Title: Tiam2, Rho guanine nucleotide exchange factor TIAM2 in Mus musculus

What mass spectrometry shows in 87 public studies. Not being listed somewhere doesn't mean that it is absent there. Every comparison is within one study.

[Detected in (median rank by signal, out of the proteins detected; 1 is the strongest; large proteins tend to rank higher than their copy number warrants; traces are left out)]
inhibitory forebrain neurons  #650 of 3800 (1 study)
Hepa 1-6 cells  #1400 of 7800 (1 study)
cortical GFP-negative cells  #1400 of 4700 (1 study)
nucleus accumbens  #1700 of 5400 (1 study)
olfactory bulb  #1500 of 3600 (3 studies, 1200 to 1500)
striatum  #2000 of 5700 (7 studies, 1500 to 3600)
forebrain excitatory neurons  #1800 of 4700 (1 study)
peritoneal macrophages  #2300 of 6800 (1 study)
prefrontal cortex  #2400 of 6200 (3 studies, 2300 to 2800)
brain  #2700 of 5900 (27 studies, middle half 2100 to 3300)
cortex  #2600 of 5400 (2 studies)
cerebral cortex  #3100 of 6700 (8 studies, middle half 2100 to 4000)
corpus callosum  #2700 of 5100 (2 studies, 2300 to 3000)
peritoneal exudate cells  #2600 of 4700 (1 study)
dentate gyrus granule cell layer  #2300 of 3700 (1 study)
peritoneal mast cells  #2700 of 4700 (1 study)
hippocampus  #3100 of 6000 (15 studies, middle half 3000 to 3600)
midbrain  #3100 of 5100 (1 study)
cortical cultures (Mus musculus with Human alphaherpesvirus 1)  #2800 of 4100 (1 study)
thalamus  #4200 of 8800 (1 study)
liver  #4100 of 7800 (7 studies, 3400 to 5700)
dentate gyrus  #3300 of 4700 (1 study)
ML-1 cells  #4700 of 7100 (1 study)
kidney  #6200 of 11000 (1 study)
primary neurons  #6100 of 9200 (1 study)

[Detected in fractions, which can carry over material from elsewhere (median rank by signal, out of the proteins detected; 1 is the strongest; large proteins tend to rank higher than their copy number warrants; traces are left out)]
cerebral cortex, cytosol  #1300 of 8200 (1 study)
cerebral cortex, synaptosomes  #1700 of 8100 (1 study)
hippocampus, cytosol  #1900 of 7800 (1 study)

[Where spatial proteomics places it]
cytoplasm  liver

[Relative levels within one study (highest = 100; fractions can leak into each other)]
brain 100, liver 51, kidney 41
olfactory bulb 100, frontal cortex 55, striatum 42, hippocampus 29, down to cerebellum 6

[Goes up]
4 weeks vs 1 week of age, in brain of C57BL/6J mice: 3.1× (n=9)
CCDC134 knockout vs control sgRen, in Hoxb8-immortalized myeloid progenitors from C57BL/6 mice differentiated into macrophages in culture: 1.7× (n=4)
GLP-1RA/tesaglitazar conjugate vs vehicle, in hypothalamus of male diet-induced obese C57BL/6J mice: 2× (n=5)

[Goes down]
CDAHFD vs regular chow, in liver of mice: 1.9× (n=6)
CCl4 vs olive oil control, in liver of male C57BL/6 mice: 1.4× (n=3)
IgE, IL-4 and IL-33 vs untreated, in cultured primary mouse mast cells: 1.8× (n=4)
24 h 2D culture of primary hepatocytes vs whole liver, in primary hepatocytes isolated from liver of adult male C57BL/6NTac mice and 2D-cultured vs liver of adult male C57BL/6NTac mice: quantified only in Liver (n=8)

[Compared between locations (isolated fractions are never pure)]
cerebellum vs frontal cortex, in Mus musculus: 8.6× lower (n=8)
kidney vs brain, in Mus musculus: 2.5× lower (n=2)
liver vs brain, in Mus musculus: 2× lower (n=2)

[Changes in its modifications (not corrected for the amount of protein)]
S1116 phosphorylation (Q6ZPF3): pilocarpine-induced status epilepticus vs mock treatment, both 4 h after, diazepam given to both, in hippocampus of adult male C57BL/6N mice: 1.7× higher (n=4)
S751 phosphorylation (Q6ZPF3): HBSS starvation (1 h) vs fed DMEM, in ULK1-re-expressing cells, in ULK1/ULK2 double knockout mouse embryonic fibroblasts: 2.7× lower (n=5)